GST N-terminal domain-containing protein (PLEOSDRAFT_1061513) in Pleurotus ostreatus [A0A067P0S2]

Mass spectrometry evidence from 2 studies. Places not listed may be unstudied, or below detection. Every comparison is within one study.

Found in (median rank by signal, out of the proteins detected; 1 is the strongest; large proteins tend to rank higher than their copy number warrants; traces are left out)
cultured cells	rank 1800 of 3900 (1 study)

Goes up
xylose only vs glucose only as carbon source — Pleurotus ostreatus mycelium grown in submerged culture — 2.8x (n=2)
30% glucose/70% xylose vs glucose only as carbon source — Pleurotus ostreatus mycelium grown in submerged culture — 2.1x (n=2)